## Mus musculus Arhgef12 Rho guanine nucleotide exchange factor 12 [Q8R4H2]

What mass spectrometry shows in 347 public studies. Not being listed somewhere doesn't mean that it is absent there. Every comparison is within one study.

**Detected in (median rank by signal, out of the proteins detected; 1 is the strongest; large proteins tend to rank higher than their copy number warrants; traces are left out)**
* cancer-associated fibroblasts: rank 140 of 5500 (1 study)
* glomeruli: rank 300 of 9700 (1 study)
* podocytes: rank 610 of 5500 (2 studies, 510 to 710)
* liver endothelial cells: rank 680 of 4100 (1 study)
* kidney glomerulus: rank 1100 of 8800 (1 study)
* glomerular endothelial cells: rank 770 of 4000 (1 study)
* forebrain: rank 1200 of 7600 (1 study)
* thalamus: rank 1300 of 8800 (1 study)
* liver sinusoidal endothelial cells: rank 1100 of 6500 (1 study)
* B16-F10 cells: rank 1200 of 7400 (1 study)
* mesangial cells: rank 870 of 3500 (1 study)
* cardiac outflow tract: rank 1200 of 6200 (1 study)
* cortical astrocytes: rank 1300 of 6500 (1 study)
* cortical neurons (Mus musculus with West Nile virus): rank 1200 of 4800 (1 study)
* embryo head: rank 1400 of 7400 (1 study)
* glomerulus: rank 1200 of 5100 (4 studies, 730 to 2100)
* soleus muscle: rank 1200 of 5000 (2 studies, 520 to 1900)
* subcutaneous adipose tissue: rank 1700 of 8700 (1 study)
* visceral adipose tissue: rank 1800 of 8700 (1 study)
* lung: rank 1500 of 5800 (17 studies, middle half 1100 to 1900)
* midbrain: rank 1500 of 5100 (1 study)
* brain: rank 1700 of 5800 (34 studies, middle half 1500 to 2500)
* corpus callosum: rank 1600 of 5100 (2 studies, 1500 to 1800)
* muscle stem cells: rank 1800 of 5800 (2 studies, 1700 to 1800)
* lung tumor: rank 1800 of 5500 (1 study)
* prefrontal cortex: rank 1800 of 5600 (4 studies, 1300 to 2100)
* mammary tumor cells: rank 1200 of 2700 (1 study)
* stomach: rank 2100 of 7700 (3 studies, 2000 to 3200)
* cultured hippocampal neurons: rank 1600 of 4400 (1 study)
* MH22a cells: rank 2000 of 6300 (1 study)
* alveolar type 2 cells: rank 1500 of 3700 (1 study)
* heart left ventricle: rank 1800 of 5000 (3 studies, 1700 to 1900)
* ML-1 cells: rank 2100 of 7000 (1 study)
* hippocampal neurons: rank 2200 of 7300 (2 studies, 2100 to 2300)
* cardiomyocytes: rank 2000 of 5800 (2 studies, 1700 to 2200)
* CD8+ T cells: rank 2300 of 7700 (3 studies, 620 to 4800)
* cortico-hippocampal neurons: rank 1600 of 3800 (1 study)
* pancreatic islets: rank 2300 of 7200 (4 studies, 1900 to 2900)
* macrophages: rank 2000 of 5500 (2 studies, 790 to 3300)
* astrocytes: rank 2300 of 6800 (2 studies, 1900 to 2600)
* adipose tissue: rank 2200 of 6500 (1 study)
* hippocampus: rank 2000 of 5100 (26 studies, middle half 1600 to 2500)
* bEnd.3 cells: rank 2100 of 5300 (2 studies, 2100 to 2200)
* striatum: rank 2200 of 5700 (7 studies, 940 to 3600)
* cerebral cortex: rank 2200 of 5600 (10 studies, middle half 1700 to 2600)
* nucleus pulposus: rank 1900 of 4300 (1 study)
* skin fibroblasts: rank 2200 of 5400 (1 study)
* inhibitory forebrain neurons: rank 1800 of 3800 (1 study)
* E0771 cells: rank 2400 of 6000 (1 study)
* right atrium: rank 2300 of 5500 (2 studies, 2200 to 2300)
* cardiac endothelial cells: rank 1400 of 2100 (1 study)
* diaphragm: rank 2400 of 6100 (1 study)
* NSC-34 cells: rank 2500 of 6300 (1 study)
* thoracic aorta: rank 2800 of 7900 (1 study)
* fibroblasts: rank 2800 of 7900 (1 study)
* C2C12 cells: rank 2500 of 6100 (2 studies, 1800 to 3200)
* left atrium: rank 2300 of 5300 (2 studies)
* heart: rank 2200 of 4600 (12 studies, middle half 1600 to 2400)
* reticulocytes: rank 1600 of 2500 (1 study)
* hepatocytes: rank 2800 of 7700 (2 studies, 2100 to 3600)
* brown adipose tissue: rank 2200 of 4700 (7 studies, 1600 to 3800)
* lung fibroblasts: rank 2700 of 7100 (1 study)
* Hepa 1-6 cells: rank 2900 of 7800 (1 study)
* hypothalamus: rank 2600 of 6300 (5 studies, 1900 to 2800)
* brain endothelial cells: rank 2300 of 4900 (4 studies, 1300 to 3200)
* frontal cortex: rank 2400 of 5400 (2 studies, 2300 to 2500)
* hippocampal CA pyramidal cell layer: rank 2000 of 3800 (1 study)
* AML12 cells: rank 2500 of 5800 (2 studies, 1400 to 3700)
* cerebellum: rank 2600 of 6000 (7 studies, 2000 to 4100)
* sciatic nerve: rank 2500 of 5500 (6 studies, 1400 to 3600)
* B16 cells: rank 2500 of 5600 (1 study)
* liver: rank 2500 of 5300 (63 studies, middle half 1800 to 2800)
* colon (Mus musculus with Citrobacter rodentium): rank 2300 of 4700 (1 study)
* aorta: rank 2300 of 4600 (2 studies, 2200 to 2400)
* paw skin: rank 2900 of 6900 (2 studies, 2300 to 3500)
* iKras PDAC cells: rank 2500 of 5100 (1 study)
* cortical neurons: rank 2700 of 5800 (6 studies, 950 to 3300)
* epididymal white adipose tissue: rank 2600 of 5500 (4 studies, 1900 to 2900)
* right ventricle: rank 2500 of 4900 (3 studies, 2200 to 3300)
* colon epithelial cells: rank 3100 of 7700 (1 study)
* kidney: rank 2700 of 5900 (17 studies, middle half 2100 to 3200)
* primary neurons: rank 3400 of 9200 (1 study)
* gonadal white adipocytes: rank 3100 of 7600 (1 study)
* pericytes: rank 2600 of 5000 (1 study)
* spleen: rank 3300 of 8100 (7 studies, 2300 to 5600)
* primary hepatocytes: rank 2500 of 4900 (2 studies, 2200 to 2900)
* neocortex: rank 2600 of 5100 (1 study)
* pancreas: rank 3100 of 7000 (3 studies, 1100 to 4500)
* dentate gyrus granule cell layer: rank 2300 of 3700 (1 study)
* subcutaneous white adipose tissue: rank 3200 of 7100 (2 studies, 3100 to 3200)
* gonadal adipose tissue: rank 3000 of 6400 (1 study)
* microglia: rank 3400 of 8000 (2 studies, 1600 to 5200)
* spinal cord: rank 2800 of 5300 (2 studies, 2300 to 3200)
* embryonic cerebral cortex: rank 3000 of 6200 (2 studies, 2800 to 3200)
* cortex: rank 2800 of 5400 (2 studies, 2800 to 2900)
* intestine: rank 3400 of 7800 (2 studies, 2600 to 4200)
* embryonic fibroblasts: rank 3200 of 6900 (11 studies, middle half 2500 to 3900)
* N9 microglia: rank 3100 of 6300 (1 study)
* reprogrammed hepatocytes: rank 2400 of 3800 (1 study)
* anterior presomitic mesoderm: rank 3400 of 7500 (1 study)
* dorsal root ganglion: rank 3500 of 7900 (3 studies, 1900 to 3900)
* nucleus accumbens: rank 2900 of 5400 (1 study)
* left ventricle: rank 2800 of 4900 (4 studies, 1900 to 3300)
* spinal cord stem cell cultures: rank 3500 of 7700 (1 study)
* NCU10K cells: rank 2400 of 3600 (1 study)
* ovary: rank 3400 of 6900 (2 studies, 2300 to 4400)
* retina: rank 3100 of 5800 (7 studies, 1400 to 4500)
* somites: rank 3500 of 7500 (1 study)
* neural stem cells: rank 3300 of 6500 (2 studies, 2600 to 4100)
* spinal cord neural stem cells: rank 3100 of 5400 (1 study)
* skeletal muscle: rank 3700 of 7500 (2 studies, 2900 to 4500)
* MIN6 cells: rank 3900 of 8300 (1 study)
* dentate gyrus: rank 3000 of 4700 (1 study)
* peritoneal macrophages: rank 3600 of 6800 (1 study)
* pancreatic cancer cells: rank 3700 of 7100 (1 study)
* tenocytes: rank 3500 of 6200 (1 study)
* posterior presomitic mesoderm: rank 3800 of 7400 (1 study)
* NIH-3T3 cells: rank 3600 of 6800 (3 studies, 1800 to 4300)
* kidney tubules: rank 3400 of 6100 (2 studies, 3200 to 3600)
* primary myoblasts: rank 3400 of 6000 (1 study)
* testis: rank 3800 of 7200 (3 studies, 2200 to 5300)
* large intestine: rank 3800 of 7300 (1 study)
* neural retina: rank 3600 of 6200 (2 studies, 2900 to 4200)
* lung adenocarcinoma cells: rank 3400 of 5500 (1 study)
* intestinal epithelial cells: rank 4000 of 7300 (1 study)
* spermatogonia: rank 4000 of 7300 (1 study)
* LM3 cells: rank 3600 of 5800 (1 study)
* hepatoma cells: rank 4500 of 8600 (1 study)
* small intestine: rank 3900 of 6000 (2 studies, 3100 to 4700)
* colon: rank 4800 of 8800 (3 studies, 4600 to 5100)
* spermatocytes: rank 4600 of 7000 (1 study)
* bone marrow: rank 4900 of 7600 (2 studies, 3900 to 5900)
* mast cells: rank 4600 of 6600 (1 study)
* IMG microglial cells: rank 5200 of 8100 (1 study)
* thymus: rank 5400 of 8000 (1 study)

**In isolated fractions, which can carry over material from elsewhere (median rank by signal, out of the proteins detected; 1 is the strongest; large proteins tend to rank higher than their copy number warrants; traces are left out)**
* brain, membranes: rank 690 of 4300 (2 studies, 570 to 800)
* cerebral cortex, synaptoneurosomes: rank 1300 of 8600 (1 study)
* heart left ventricle, soluble fraction: rank 1300 of 5500 (1 study)
* heart, membranes: rank 1300 of 4900 (1 study)
* lung, nuclear extract: rank 1700 of 7400 (1 study)
* hippocampus, cytosol: rank 1900 of 7800 (1 study)
* cerebral cortex, cytosol: rank 2200 of 8200 (1 study)
* cerebral cortex, synaptosomes: rank 2200 of 8100 (1 study)
* hippocampus, synaptosomes: rank 2400 of 8100 (1 study)

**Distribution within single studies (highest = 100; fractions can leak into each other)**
* podocytes 100, glomerular endothelial cells 57, mesangial cells 48
* lung 100, brain 63, liver 59, kidney 51, down to bone marrow 30

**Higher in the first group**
* Myc knockout vs control, in splenic follicular B cells from mice, sorted and activated in culture with anti-IgM and IL-4 for 24 h: 3-fold (n=3)
* Lonp1 siRNA knockdown (48 h) vs non-targeting siRNA, in immortalized mouse embryonic fibroblasts: quantified only in LONP1 KD (n=3)
* epiblast-like cells (48 h differentiation) vs naive embryonic stem cells, both wild type, in epiblast-like cells differentiated for 48 h from mouse J1 embryonic stem cells vs naive mouse J1 embryonic stem cells cultured in 2i/LIF: 1.6-fold (n=3)
* ethanol vs untreated, in wild-type cells, in mouse kidney medullary (KM) cells: quantified only in WT EtOH (n=3)
* tirapazamine-resistant subline (kept in 5 µM tirapazamine) vs parental line, in mouse MH22a hepatoma cells: 1.3-fold (n=3)
* 4F mini-oocytes (day 21) vs in vivo fully grown oocytes, in oocyte-like cells (mini-oocytes) induced in culture from mouse embryonic stem cells vs fully grown oocytes collected from ovaries of mice: 2.6-fold (n=3)
* 8F mini-oocytes (day 21) vs in vivo fully grown oocytes, in oocyte-like cells (mini-oocytes) induced in culture from mouse embryonic stem cells vs fully grown oocytes collected from ovaries of mice: 2.6-fold (n=3)
* E15.5 vs E14, in neocortex lysate of CD-1 mice: 2-fold (n=3)
* Ube2h conditional knockout vs wild type, in sorted blood reticulocytes of mice: 1.5-fold (n=3)
* Ube2h conditional knockout (Vav1-Cre) vs wild type, in sorted blood reticulocytes of mice: 1.4-fold (n=3)
* old vs young, in back skin of mice: 1.5-fold (n=4)
* dietary restriction vs ad libitum feeding, in small intestinal crypts of young mice: 3.2-fold (n=4)

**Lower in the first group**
* bleomycin vs saline, in Vcan heterozygous mice, in lung tissue of mice: 1.7-fold (n=3)
* low arginine vs normal arginine medium, both with GCN2iB, in mouse MBEC4 brain microvascular endothelial cells: 1.7-fold (n=3)
* early diplotene vs late pachytene spermatocytes, in sorted male germ cells from mouse testis: 1.7-fold (n=3)

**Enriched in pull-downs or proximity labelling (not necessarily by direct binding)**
* anti-mVenus IP of CPEB1-mVenus vs IgG control IP, in immunoprecipitates from mouse C2C12 myoblasts transfected with CPEB1-mVenus: quantified only in WT CPEB1 IP (n=2)
* anti-mVenus IP of CPEB1 (T171A, S177A)-mVenus vs IgG control IP, in immunoprecipitates from mouse C2C12 myoblasts transfected with CPEB1 (T171A, S177A)-mVenus: quantified only in Mutant CPEB1 IP (n=2)
* Anxa1-Cre APEX2 pull-down vs Cre-negative control, Lrrk2 G2019S vehicle, in streptavidin pull-downs of APEX2-biotinylated proteins from the striatum of adult mice with Anxa1-Cre-targeted dopamine axons: 9.4-fold (n=3)

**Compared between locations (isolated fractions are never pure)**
* MoVes vs small EVs, in extracellular vesicles from mouse 4T1 breast cancer cells: 2.8-fold lower (n=3)
* GFP-positive interneurons vs GFP-negative cells, both from sham mice, in Mus musculus: 6.2-fold higher (n=6)
* lung vs liver, ZT10, in Mus musculus nuclear extract: 2.1-fold higher (n=3)
* podocytes vs endothelial cells, in Mus musculus: 1.7-fold higher (n=5)

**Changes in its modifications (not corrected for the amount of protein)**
* S1170 phosphorylation (Q8R4H2): pilocarpine-induced status epilepticus vs mock treatment, both 4 h after, diazepam given to both, in hippocampus of adult male C57BL/6N mice: 1.3-fold higher (n=4)
* S1176 phosphorylation (Q8R4H2): BCNU and auranofin (2 h) vs untreated, both without insulin, in 3T3-L1 adipocytes differentiated in culture from fibroblasts: 2.4-fold higher (n=4)
* S1176 phosphorylation (Q8R4H2): BCNU and auranofin (2 h) vs untreated, both stimulated with insulin, in 3T3-L1 adipocytes differentiated in culture from fibroblasts: 1.9-fold higher (n=4)
* S1176 phosphorylation (Q8R4H2): insulin stimulation vs no insulin, both untreated, in 3T3-L1 adipocytes differentiated in culture from fibroblasts: 2.8-fold higher (n=4)
* S1176 phosphorylation (Q8R4H2): insulin (100 nM, 10 min) vs no insulin, in control cells, in mouse 3T3-L1 adipocytes differentiated in culture: 2.5-fold higher (n=6)
* S1176 phosphorylation (Q8R4H2): insulin (100 nM, 10 min) vs no insulin, in dexamethasone-treated cells, in mouse 3T3-L1 adipocytes differentiated in culture: 2.5-fold higher (n=4)
* S1176 phosphorylation (Q8R4H2): insulin (100 nM, 10 min) vs no insulin, in TNF-treated cells, in mouse 3T3-L1 adipocytes differentiated in culture: 1.8-fold higher (n=4)
* S1176 phosphorylation (Q8R4H2): insulin (100 nM, 10 min) vs no insulin, in MPQ-treated cells, in mouse 3T3-L1 adipocytes differentiated in culture: 2.7-fold higher (n=4); this study has 2 more such comparisons
* S1176 phosphorylation (Q8R4H2): p38a deletion (4-hydroxytamoxifen) vs ethanol vehicle, in mouse mammary tumour cells with a conditional p38a (Mapk14) allele, SILAC-labelled cultures, phosphopeptide-enriched: 2.1-fold higher (n=7)
* S1185 phosphorylation (Q8R4H2): insulin (100 nM, 10 min) vs no insulin, in control cells, in mouse 3T3-L1 adipocytes differentiated in culture: 1.8-fold higher (n=6)
* S1185 phosphorylation (Q8R4H2): chronic insulin vs untreated, both insulin-stimulated, in mouse 3T3-L1 adipocytes differentiated in culture: 2.6-fold lower (n=4)
* S1327 phosphorylation (Q8R4H2): insulin (100 nM, 10 min) vs no insulin, in control cells, in mouse 3T3-L1 adipocytes differentiated in culture: 1.7-fold higher (n=6)
* S1327 phosphorylation (Q8R4H2): insulin (100 nM, 10 min) vs no insulin, in MPQ-treated cells, in mouse 3T3-L1 adipocytes differentiated in culture: 2-fold higher (n=4)
* S1327 phosphorylation (Q8R4H2): chronic insulin vs untreated, both insulin-stimulated, in mouse 3T3-L1 adipocytes differentiated in culture: 1.9-fold lower (n=4)
* S1327 phosphorylation (Q8R4H2): dexamethasone vs untreated, both unstimulated, in mouse 3T3-L1 adipocytes differentiated in culture: 2.4-fold lower (n=4)
* S1327 phosphorylation (Q8R4H2): 4OHT induction of cRAF-ErT2 (2 h) vs non-induced, both with DMSO, in Erk1-knockout, Erk2-null mouse embryonic stem cells expressing analogue-sensitive Erk2 Q103A and inducible cRAF-ErT2: 1.5-fold higher (n=3)
* S1327 phosphorylation (Q8R4H2): 1-NM-PP1 vs DMSO pretreatment, both with 4OHT induction, in Erk1-knockout, Erk2-null mouse embryonic stem cells expressing analogue-sensitive Erk2 Q103A and inducible cRAF-ErT2: 1.7-fold lower (n=3)
* S1327 phosphorylation (Q8R4H2): pilocarpine-induced status epilepticus vs mock treatment, both 4 h after, diazepam given to both, in hippocampus of adult male C57BL/6N mice: 1.3-fold higher (n=4)
* S1327 phosphorylation (Q8R4H2): 450 mOsm/l medium vs 350 mOsm/l control, both at 37 °C, in quiescent primary lung fibroblasts from mice, grown to confluence in culture: 1.4-fold lower (n=2)
* S1327 phosphorylation (Q8R4H2): 32 °C vs 37 °C, both in 350 mOsm/l medium, in quiescent primary lung fibroblasts from mice, grown to confluence in culture: 1.5-fold higher (n=2)
* S1327 phosphorylation (Q8R4H2): Fgfr2 lacking exon 18 overexpression vs GFP, in mouse NMuMG mammary epithelial cells stably expressing the indicated construct: 2.1-fold higher (n=4)
* S1327 phosphorylation (Q8R4H2): Fgfr2 lacking exon 18 vs full-length Fgfr2, in mouse NMuMG mammary epithelial cells stably expressing the indicated construct: 1.7-fold higher (n=4)
* S190 phosphorylation (Q8R4H2): BCNU and auranofin (2 h) vs untreated, both stimulated with insulin, in 3T3-L1 adipocytes differentiated in culture from fibroblasts: 2.6-fold higher (n=4)
* S190 phosphorylation (Q8R4H2): insulin stimulation vs no insulin, both untreated, in 3T3-L1 adipocytes differentiated in culture from fibroblasts: quantified only in control insulin (n=4)
* S190 phosphorylation (Q8R4H2): pilocarpine-induced status epilepticus vs mock treatment, both 4 h after, diazepam given to both, in hippocampus of adult male C57BL/6N mice: 1.3-fold higher (n=4)
* S190 phosphorylation (Q8R4H2): Fgfr2 lacking exon 18 overexpression vs GFP, in mouse NMuMG mammary epithelial cells stably expressing the indicated construct: quantified only in Fgfr2-dE18 (n=4)
* S190 phosphorylation (Q8R4H2): Fgfr2 lacking exon 18 vs full-length Fgfr2, in mouse NMuMG mammary epithelial cells stably expressing the indicated construct: quantified only in Fgfr2-dE18 (n=4)
* S22 phosphorylation (Q8R4H2): TrkC D240A;D242A knock-in vs wild type, in cortex of 4-6 week-old mice: 1.4-fold higher (n=4)
* S309 phosphorylation (Q8R4H2): 32 °C vs 37 °C, both in 350 mOsm/l medium, in quiescent primary lung fibroblasts from mice, grown to confluence in culture: 1.8-fold higher (n=2)
* S341 phosphorylation (Q8R4H2): insulin (100 nM, 10 min) vs no insulin, in control cells, in mouse 3T3-L1 adipocytes differentiated in culture: 6.3-fold higher (n=6)
* S341 phosphorylation (Q8R4H2): insulin (100 nM, 10 min) vs no insulin, in dexamethasone-treated cells, in mouse 3T3-L1 adipocytes differentiated in culture: 5-fold higher (n=4)
* S341 phosphorylation (Q8R4H2): insulin (100 nM, 10 min) vs no insulin, in TNF-treated cells, in mouse 3T3-L1 adipocytes differentiated in culture: 5.2-fold higher (n=4)
* S341 phosphorylation (Q8R4H2): insulin (100 nM, 10 min) vs no insulin, in MPQ-treated cells, in mouse 3T3-L1 adipocytes differentiated in culture: 5.7-fold higher (n=4); this study has 3 more such comparisons
* S341 phosphorylation (Q8R4H2): 4OHT induction of cRAF-ErT2 (2 h) vs non-induced, both with DMSO, in Erk1-knockout, Erk2-null mouse embryonic stem cells expressing analogue-sensitive Erk2 Q103A and inducible cRAF-ErT2: 1.6-fold higher (n=3)
* S341 phosphorylation (Q8R4H2): p38a deletion (4-hydroxytamoxifen) vs ethanol vehicle, in mouse mammary tumour cells with a conditional p38a (Mapk14) allele, SILAC-labelled cultures, phosphopeptide-enriched: 1.8-fold higher (n=7)
* S341 phosphorylation (Q8R4H2): Fgfr2 lacking exon 18 vs full-length Fgfr2, in mouse NMuMG mammary epithelial cells stably expressing the indicated construct: quantified only in Fgfr2-dE18 (n=4)
* S341 phosphorylation (Q8R4H2): Fgfr2 lacking exon 18 fused to Bicc1 vs full-length Fgfr2 fused to Bicc1, in mouse NMuMG mammary epithelial cells stably expressing the indicated construct: 1.7-fold higher (n=3)
* S342 phosphorylation (UID11619): 0.1 Gy X-rays vs unirradiated, 5 min after irradiation, in mouse IB10 embryonic stem cells: 29-fold lower (n=6)
* S342 phosphorylation (UID11619): 1 Gy X-rays vs unirradiated, 5 min after irradiation, in mouse IB10 embryonic stem cells: 25-fold lower (n=6)
* S41 phosphorylation (Q8R4H2): TrkC D240A;D242A knock-in vs wild type, in cortex of 4-6 week-old mice: 1.4-fold lower (n=4)
* S635 phosphorylation (Q8R4H2): insulin (100 nM, 10 min) vs no insulin, in antimycin A-treated cells, in mouse 3T3-L1 adipocytes differentiated in culture: 2.1-fold higher (n=4)
* S637 phosphorylation (Q8R4H2): insulin stimulation vs no insulin, both untreated, in 3T3-L1 adipocytes differentiated in culture from fibroblasts: 2.8-fold higher (n=4)
* S637 phosphorylation (Q8R4H2): chronic insulin vs untreated, both insulin-stimulated, in mouse 3T3-L1 adipocytes differentiated in culture: 4.4-fold lower (n=4)
* S824 phosphorylation (Q8R4H2): pilocarpine-induced status epilepticus vs mock treatment, both 4 h after, diazepam given to both, in hippocampus of adult male C57BL/6N mice: 1.3-fold higher (n=4)
* T189 phosphorylation (Q8R4H2): chronic insulin vs untreated, both insulin-stimulated, in mouse 3T3-L1 adipocytes differentiated in culture: 4.2-fold lower (n=4)
* T736 phosphorylation (Q8R4H2): day 3 vs day 1 after plating, Erk1 R84H, in mouse NIH3T3 cell clones stably expressing human Erk1: 5.1-fold lower (n=3)
* T736 phosphorylation (Q8R4H2): BVD-523 vs no inhibitor, Erk1 R84S, day 3, in mouse NIH3T3 cell clones stably expressing human Erk1: 2-fold lower (n=3)